Title: Fxyd6 – FXYD domain-containing ion transport regulator 6, Rattus norvegicus

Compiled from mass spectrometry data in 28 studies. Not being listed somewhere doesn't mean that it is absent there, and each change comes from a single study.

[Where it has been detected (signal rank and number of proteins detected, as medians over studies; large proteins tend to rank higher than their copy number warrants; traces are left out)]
* hippocampus — #980 of 4400 (6 studies, 760 to 5200)
* cerebral cortex — #1000 of 3900 (1 study)
* medial amygdala — #1200 of 4500 (1 study)
* cortical neurons — #1000 of 3300 (2 studies, 900 to 1200)
* brain — #1300 of 3300 (5 studies, 780 to 1400)
* neocortex — #1300 of 3300 (1 study)
* spinal cord — #2000 of 4900 (3 studies, 1700 to 4200)
* glomerulus — #2500 of 6200 (1 study)
* INS-1E cells — #3700 of 10000 (1 study)
* cultured neuronal cells — #3000 of 6300 (1 study)
* PC12 cells — #2300 of 3600 (1 study)
* frontal cortex — #3600 of 5800 (2 studies, 2600 to 4500)
* INS-1 cells — #3400 of 5000 (1 study)
* neurointermediate lobe of pituitary — #4800 of 7400 (2 studies, 4200 to 5400)

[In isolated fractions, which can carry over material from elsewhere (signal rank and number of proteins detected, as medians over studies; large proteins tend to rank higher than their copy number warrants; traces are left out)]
* INS-1E cells, nucleus — #1000 of 9300 (1 study)
* brain, synaptic vesicles — #800 of 3200 (1 study)

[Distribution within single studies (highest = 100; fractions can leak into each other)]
* fractions of INS-1E cells: nucleus 100, membranes 12, whole 12, cytoplasm 2

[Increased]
* hippocampus of 8.5-month-old male rats | NHE6 knockout vs wild type | 1.6x (n=7)

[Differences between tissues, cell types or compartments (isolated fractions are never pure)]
* Rattus norvegicus INS-1E cells | cytoplasm vs total lysate | 8.7x lower (n=3)
* Rattus norvegicus INS-1E cells | nucleus vs total lysate | 7.6x higher (n=3)
* Rattus norvegicus | tubules vs glomeruli, after ex vivo perifusion | quantified only in glomeruli (n=3)